Title: Triticum aestivum LOC123132023 – Eukaryotic translation initiation factor 3 subunit F [A0A3B6NM42]

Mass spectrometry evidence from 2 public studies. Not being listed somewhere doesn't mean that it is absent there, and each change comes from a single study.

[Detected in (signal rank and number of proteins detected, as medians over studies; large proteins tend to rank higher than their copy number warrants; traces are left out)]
leaf | rank 470 of 4100 (1 study)
wheat flour | rank 480 of 1900 (1 study)
sourdough (microbial community with Triticum aestivum) | rank 800 of 2500 (1 study)